== RIPA-solubilised membrane proteins from Plasmodium chabaudi-infected mouse red blood cells, acute phase (1 to 144 of 3745) ==

In the last step of a serial extraction of infected mouse blood from acute Plasmodium chabaudi chabaudi AS infection, the insoluble material left after streptolysin O, saponin and Tris extraction was dissolved in RIPA detergent buffer. This fraction therefore holds membrane proteins, both from the red cell membrane and from parasite membranes.

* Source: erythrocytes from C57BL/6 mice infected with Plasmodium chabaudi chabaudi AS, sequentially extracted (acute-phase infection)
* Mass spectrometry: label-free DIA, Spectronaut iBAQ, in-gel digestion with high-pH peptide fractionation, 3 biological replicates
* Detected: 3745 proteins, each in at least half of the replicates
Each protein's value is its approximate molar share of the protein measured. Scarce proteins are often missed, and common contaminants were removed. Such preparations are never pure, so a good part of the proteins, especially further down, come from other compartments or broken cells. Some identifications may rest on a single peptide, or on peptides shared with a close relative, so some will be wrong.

* Slc4a1 – Band 3 anion transport protein [P04919]; 14%, known location: cell membrane and basolateral cell membrane
* Ank1 – Ankyrin-1 [Q02357]; 2.9%, known location: cytoplasm and cytoskeleton
* Mpp1 – 55 kDa erythrocyte membrane protein [P70290]; 2.7%, known location: cell membrane and cell projection
* Epb42 – Protein 4.2 [P49222]; 2.1%, known location: cell membrane and cytoplasm
* Aqp1 – Aquaporin-1 [Q02013]; 1.7%, known location: cell membrane
* Gypa – Glycophorin-A [P14220]; 1.7%, known location: membrane
* Atp5f1a – ATP synthase F(1) complex subunit alpha, mitochondrial [Q03265]; 1.6%, known location: mitochondrion and cell membrane
* Actb – Actin, cytoplasmic 1 [P60710]; 1.6%, known location: cytoplasm and cytoskeleton
* Tfrc – Transferrin receptor protein 1 [Q62351]; 1.5%, known location: cell membrane and melanosome
* Slc25a5 – ADP/ATP translocase 2 [P51881]; 1.4%, known location: mitochondrion and membrane
* Stom – Stomatin [P54116]; 1.4%, known location: cell membrane and cytoplasm
* Atp5f1b – ATP synthase F(1) complex catalytic subunit beta, mitochondrial [P56480]; 1.4%, known location: mitochondrion
* Prxl2a – Peroxiredoxin-like 2A [Q9CYH2]; 1.1%, known location: cytoplasm and secreted
* Rap1a – Ras-related protein Rap-1A [P62835]; 0.93%, known location: cell membrane and cell junction
* Bsg – Basigin [P18572]; 0.91%, known location: cell membrane and photoreceptor inner segment
* Gypc – Glycophorin-C [Q78HU7]; 0.9%, known location: cell membrane
* Fech – Ferrochelatase, mitochondrial [P22315]; 0.79%, known location: mitochondrion
* Mdh2 – Malate dehydrogenase, mitochondrial [P08249]; 0.76%, known location: mitochondrion
* Aldh2 – Aldehyde dehydrogenase, mitochondrial [P47738]; 0.76%, known location: mitochondrion
* Vdac1 – Non-selective voltage-gated ion channel VDAC1 [Q60932]; 0.71%, known location: mitochondrion and cell membrane
* PCHAS_0937500 – fam-a protein from Plasmodium chabaudi; 0.67%
* Rsad2 – S-adenosylmethionine-dependent nucleotide dehydratase RSAD2 [Q8CBB9]; 0.65%, known location: endoplasmic reticulum and Golgi
* Slc25a3 – Solute carrier family 25 member 3 [Q8VEM8]; 0.65%, known location: mitochondrion
* Hbb-b1 – Hemoglobin subunit beta-1 [P02088]; 0.64%
* Rps27a – Ubiquitin-ribosomal protein eS31 fusion protein [P62983]; 0.59%, known location: cytoplasm and nucleus
* Prdx3 – Thioredoxin-dependent peroxide reductase, mitochondrial [P20108]; 0.57%, known location: mitochondrion and cytoplasm
* Flna – Filamin-A [Q8BTM8]; 0.56%, known location: cytoplasm and cell cortex
* Hba – Hemoglobin subunit alpha [P01942]; 0.55%
* Rap1b – Ras-related protein Rap-1b [Q99JI6]; 0.49%, known location: cell membrane and cytoplasm
* Epb41 – Protein 4.1 [P48193]; 0.45%, known location: nucleus and cytoplasm
* Phb2 – Prohibitin-2 [O35129]; 0.45%, known location: mitochondrion and cytoplasm
* Atp5po – ATP synthase peripheral stalk subunit OSCP, mitochondrial [Q9DB20]; 0.43%, known location: mitochondrion
* Hspa5 – Endoplasmic reticulum chaperone BiP [P20029]; 0.43%, known location: endoplasmic reticulum and melanosome
* Rac1 – Ras-related C3 botulinum toxin substrate 1 [P63001]; 0.43%, known location: cell membrane and melanosome
* Phb1 – Prohibitin 1 [P67778]; 0.42%, known location: mitochondrion and nucleus
* Vdac2 – Non-selective voltage-gated ion channel VDAC2 [Q60930]; 0.41%, known location: mitochondrion and membrane
* Slc43a1 – Large neutral amino acids transporter small subunit 3 [Q8BSM7]; 0.4%, known location: cell membrane and apical cell membrane
* PCHAS_1369800 – thioredoxin-related protein, putative from Plasmodium chabaudi; 0.4%
* Hspa8 – Heat shock cognate 71 kDa protein [P63017]; 0.4%, known location: cytoplasm and melanosome
* Rab11a – Ras-related protein Rab-11A [P62492]; 0.37%, seen in 2 of 3, known location: cell membrane and endosome membrane
* Cd47 – Leukocyte surface antigen CD47 [Q61735]; 0.35%, known location: cell membrane
* Atp5f1c – ATP synthase F(1) complex subunit gamma, mitochondrial [Q91VR2]; 0.35%, known location: mitochondrion
* Gnai2 – Guanine nucleotide-binding protein G(i) subunit alpha-2 [P08752]; 0.34%, known location: cytoplasm and cytoskeleton
* Ywhaz – 14-3-3 protein zeta/delta [P63101]; 0.34%, known location: cytoplasm and melanosome
* Hspd1 – 60 kDa heat shock protein, mitochondrial [P63038]; 0.34%, known location: mitochondrion
* Uqcrc2 – Cytochrome b-c1 complex subunit 2, mitochondrial [Q9DB77]; 0.32%, known location: mitochondrion
* Vdac3 – Non-selective voltage-gated ion channel VDAC3 [Q60931]; 0.32%, known location: mitochondrion and membrane
* Uqcrc1 – Cytochrome b-c1 complex subunit 1, mitochondrial [Q9CZ13]; 0.32%, known location: mitochondrion
* Rhag – Ammonium transporter Rh type A [Q9QUT0]; 0.32%, known location: membrane
* Slc25a37 – Mitoferrin-1 [Q920G8]; 0.31%, known location: mitochondrion
* Cox4i1 – Cytochrome c oxidase subunit 4 isoform 1, mitochondrial [P19783]; 0.31%, known location: mitochondrion
* Rab27b – Ras-related protein Rab-27B [Q99P58]; 0.31%, known location: membrane and late endosome
* Ppox – Protoporphyrinogen oxidase [P51175]; 0.31%, known location: mitochondrion
* Ppia – Peptidyl-prolyl cis-trans isomerase A [P17742]; 0.3%, known location: cytoplasm and secreted
* Rab5a – Ras-related protein Rab-5A [Q9CQD1]; 0.29%, known location: cell membrane and early endosome membrane
* Canx – Calnexin [P35564]; 0.29%, known location: endoplasmic reticulum and mitochondrion
* Slc14a1 – Urea transporter 1 [Q8VHL0]; 0.29%, known location: cell membrane and basolateral cell membrane
* Pttg1ip – Pituitary tumor-transforming gene 1 protein-interacting protein [Q8R143]; 0.26%, known location: cell membrane and cytoplasm
* Cyc1 – Cytochrome c1, heme protein, mitochondrial [Q9D0M3]; 0.26%, known location: mitochondrion
* Cs – Citrate synthase, mitochondrial [Q9CZU6]; 0.25%, known location: mitochondrion
* Mtco2 – Cytochrome c oxidase subunit 2 [P00405]; 0.25%, known location: mitochondrion
* PCHAS_1101900 – merozoite surface protein 8, putative from Plasmodium chabaudi; 0.25%
* Rab11b – Ras-related protein Rab-11B [P46638]; 0.25%, known location: recycling endosome membrane and cytoplasmic vesicle
* Shmt2 – Serine hydroxymethyltransferase, mitochondrial [Q9CZN7]; 0.25%, known location: mitochondrion and cytoplasm
* Ogdh – 2-oxoglutarate dehydrogenase complex component E1 [Q60597]; 0.25%, known location: mitochondrion and nucleus
* Hspa9 – Stress-70 protein, mitochondrial [P38647]; 0.23%, known location: mitochondrion and nucleus
* Atp5pd – ATP synthase peripheral stalk subunit d, mitochondrial [Q9DCX2]; 0.23%, known location: mitochondrion
* Actbl2 – Beta-actin-like protein 2 [Q8BFZ3]; 0.23%, known location: cytoplasm and cytoskeleton
* Hadhb – Trifunctional enzyme subunit beta, mitochondrial [Q99JY0]; 0.22%, known location: mitochondrion and endoplasmic reticulum
* Rhoa – Transforming protein RhoA [Q9QUI0]; 0.22%, known location: cell membrane and cytoplasm
* Slc16a1 – Monocarboxylate transporter 1 [P53986]; 0.22%, known location: cell membrane and basolateral cell membrane
* Cyb5r3 – NADH-cytochrome b5 reductase 3 [Q9DCN2]; 0.2%, known location: endoplasmic reticulum and mitochondrion
* Rab6a – Ras-related protein Rab-6A [P35279]; 0.2%, known location: Golgi and cytoplasmic vesicle
* Atp2a3 – Sarcoplasmic/endoplasmic reticulum calcium ATPase 3 [Q64518]; 0.2%, known location: endoplasmic reticulum and sarcoplasmic reticulum membrane
* Slc2a3 – Solute carrier family 2, facilitated glucose transporter member 3 [P32037]; 0.2%, known location: cell membrane and perikaryon
* Rab5c – Ras-related protein Rab-5C [P35278]; 0.2%, known location: cell membrane and early endosome membrane
* Atp5pb – ATP synthase peripheral stalk subunit b, mitochondrial [Q9CQQ7]; 0.19%, known location: mitochondrion
* Alox12 – Polyunsaturated fatty acid lipoxygenase ALOX12 [P39655]; 0.19%, known location: cytoplasm and cytosol
* Mgst3 – Glutathione S-transferase 3, mitochondrial [Q9CPU4]; 0.19%, known location: mitochondrion
* Calr – Calreticulin [P14211]; 0.18%, known location: endoplasmic reticulum and cytoplasm
* Cyb5a – Cytochrome b5 [P56395]; 0.18%, known location: endoplasmic reticulum and microsome membrane
* Abcb10 – ATP-binding cassette sub-family B member 10, mitochondrial [Q9JI39]; 0.17%, known location: mitochondrion
* Pdia3 – Protein disulfide-isomerase A3 [P27773]; 0.17%, known location: endoplasmic reticulum and melanosome
* Slc29a1 – Equilibrative nucleoside transporter 1 [Q9JIM1]; 0.17%, known location: basolateral cell membrane and apical cell membrane
* Kel – Kell blood group glycoprotein homolog [Q9EQF2]; 0.16%, known location: cell membrane
* Aco2 – Aconitate hydratase, mitochondrial [Q99KI0]; 0.16%, known location: mitochondrion
* Rab1a – Ras-related protein Rab-1A [P62821]; 0.16%, known location: Golgi and endoplasmic reticulum
* Hadha – Trifunctional enzyme subunit alpha, mitochondrial [Q8BMS1]; 0.16%, known location: mitochondrion
* Sdha – Succinate dehydrogenase [ubiquinone] flavoprotein subunit, mitochondrial [Q8K2B3]; 0.16%, known location: mitochondrion
* PCHAS_0416900 – high molecular weight rhoptry protein 3, putative from Plasmodium chabaudi; 0.16%
* Add2 – Beta-adducin [Q9QYB8]; 0.16%, known location: cytoplasm and cytoskeleton
* Got2 – Aspartate aminotransferase, mitochondrial [P05202]; 0.16%, known location: mitochondrion and cell membrane
* Isg15 – Ubiquitin-like protein ISG15 [Q64339]; 0.16%, known location: cytoplasm and secreted
* Hsp90b1 – Endoplasmin [P08113]; 0.15%, known location: endoplasmic reticulum and sarcoplasmic reticulum lumen
* Atp1a1 – Sodium/potassium-transporting ATPase subunit alpha-1 [Q8VDN2]; 0.15%, known location: cell membrane and basolateral cell membrane
* Hk1 – Hexokinase-1 [P17710]; 0.15%, known location: mitochondrion and cytoplasm
* Ndufs1 – NADH-ubiquinone oxidoreductase 75 kDa subunit, mitochondrial [Q91VD9]; 0.15%, known location: mitochondrion
* Ndufv1 – NADH dehydrogenase [ubiquinone] flavoprotein 1, mitochondrial [Q91YT0]; 0.15%, known location: mitochondrion
* Tbxas1 – Thromboxane-A synthase [P36423]; 0.15%, known location: endoplasmic reticulum
* Rab10 – Ras-related protein Rab-10 [P61027]; 0.15%, known location: cytoplasmic vesicle membrane and Golgi
* Gpd2 – Glycerol-3-phosphate dehydrogenase, mitochondrial [Q64521]; 0.15%, known location: mitochondrion
* Gp5 – Platelet glycoprotein V [O08742]; 0.14%, known location: membrane
* Abcg2 – Broad substrate specificity ATP-binding cassette transporter ABCG2 [Q7TMS5]; 0.14%, known location: cell membrane and apical cell membrane
* Serinc3 – Serine incorporator 3 [Q9QZI9]; 0.14%, known location: cell membrane and Golgi
* Dlst – Dihydrolipoyllysine-residue succinyltransferase component of 2-oxoglutarate dehydrogenase complex, mitochondrial [Q9D2G2]; 0.14%, known location: mitochondrion and nucleus
* Ssr4 – Translocon-associated protein subunit delta [Q62186]; 0.14%, known location: endoplasmic reticulum
* Tmed9 – Transmembrane emp24 domain-containing protein 9 [Q99KF1]; 0.14%, known location: endoplasmic reticulum and Golgi
* Nras – GTPase NRas [P08556]; 0.14%, known location: cell membrane and Golgi
* Steap3 – Metalloreductase STEAP3 [Q8CI59]; 0.14%, known location: endosome membrane
* Adam10 – Disintegrin and metalloproteinase domain-containing protein 10 [O35598]; 0.14%, known location: cell membrane and Golgi
* Pck2 – Phosphoenolpyruvate carboxykinase [GTP], mitochondrial [Q8BH04]; 0.14%, known location: mitochondrion
* Alas2 – 5-aminolevulinate synthase, erythroid-specific, mitochondrial [P08680]; 0.14%, known location: mitochondrion
* Itga6 – Integrin alpha-6 [Q61739]; 0.13%, known location: cell membrane
* H2-D1 – H-2 class I histocompatibility antigen, D-B alpha chain [P01899]; 0.13%, known location: membrane
* Immt – MICOS complex subunit Mic60 [Q8CAQ8]; 0.13%, known location: mitochondrion
* Smim1 – Small integral membrane protein 1 [P0C8K7]; 0.13%, known location: cell membrane
* Rpn1 – Dolichyl-diphosphooligosaccharide--protein glycosyltransferase subunit 1 [Q91YQ5]; 0.13%, known location: endoplasmic reticulum
* Acsl1 – Long-chain-fatty-acid--CoA ligase 1 [P41216]; 0.13%, known location: mitochondrion and peroxisome
* Ddost – Dolichyl-diphosphooligosaccharide--protein glycosyltransferase 48 kDa subunit [O54734]; 0.12%, known location: endoplasmic reticulum
* Clec1b – C-type lectin domain family 1 member B [Q9JL99]; 0.12%, known location: membrane
* Gnb2 – Guanine nucleotide-binding protein G(I)/G(S)/G(T) subunit beta-2 [P62880]; 0.12%, known location: cytoplasm and perinuclear region
* Slc3a2 – Amino acid transporter heavy chain SLC3A2 [P10852]; 0.12%, known location: apical cell membrane and cell membrane
* Slc25a21 – Mitochondrial 2-oxodicarboxylate carrier [Q8BZ09]; 0.12%, known location: mitochondrion
* Add1 – Alpha-adducin [Q9QYC0]; 0.12%, known location: cytoplasm and cytoskeleton
* Cpox – Oxygen-dependent coproporphyrinogen-III oxidase, mitochondrial [P36552]; 0.12%, known location: mitochondrion
* Irgm1 – Immunity-related GTPase family M protein 1 [Q60766]; 0.12%, known location: Golgi and cell membrane
* Acadm – Medium-chain specific acyl-CoA dehydrogenase, mitochondrial [P45952]; 0.12%, known location: mitochondrion
* Sfxn1 – Sideroflexin-1 [Q99JR1]; 0.12%, known location: mitochondrion
* Rab18 – Ras-related protein Rab-18 [P35293]; 0.12%, known location: endoplasmic reticulum and Golgi
* Tf – Serotransferrin [Q921I1]; 0.12%, known location: secreted
* Gp1ba – Platelet glycoprotein Ib alpha chain [O35930]; 0.11%, known location: membrane
* PCHAS_0830500 – high molecular weight rhoptry protein 2, putative from Plasmodium chabaudi; 0.11%
* Eef1a1 – Elongation factor 1-alpha 1 [P10126]; 0.11%, known location: cytoplasm and nucleus
* Ank3 – Ankyrin-3 [G5E8K5]; 0.11%, seen in 2 of 3, known location: cytoplasm and cytoskeleton
* Slc25a12 – Electrogenic aspartate/glutamate antiporter SLC25A12, mitochondrial [Q8BH59]; 0.11%, known location: mitochondrion
* Ndufb9 – NADH dehydrogenase [ubiquinone] 1 beta subcomplex subunit 9 [Q9CQJ8]; 0.11%, known location: mitochondrion
* Acadl – Long-chain specific acyl-CoA dehydrogenase, mitochondrial [P51174]; 0.11%, known location: mitochondrion
* Gnaq – Guanine nucleotide-binding protein G(q) subunit alpha [P21279]; 0.11%, known location: cell membrane and Golgi
* Acat1 – Acetyl-CoA acetyltransferase, mitochondrial [Q8QZT1]; 0.11%, known location: mitochondrion
* Gnb1 – Guanine nucleotide-binding protein G(I)/G(S)/G(T) subunit beta-1 [P62874]; 0.11%
* Ndufs3 – NADH dehydrogenase [ubiquinone] iron-sulfur protein 3, mitochondrial [Q9DCT2]; 0.11%, known location: mitochondrion
* Atp5mf – ATP synthase F(0) complex subunit f, mitochondrial [P56135]; 0.1%, known location: mitochondrion
* Etfb – Electron transfer flavoprotein subunit beta [Q9DCW4]; 0.1%, known location: mitochondrion
* Acaa2 – 3-ketoacyl-CoA thiolase, mitochondrial [Q8BWT1]; 0.1%, known location: mitochondrion

Red cell membrane and skeleton proteins predominate: band 3, ankyrin-1, the 55 kDa membrane protein, protein 4.2, glycophorins A and C, aquaporin-1, stomatin and basigin. Transferrin receptor points to reticulocytes in the sample. Mitochondrial inner-membrane proteins such as ATP synthase subunits, ADP/ATP translocase and VDACs are also abundant.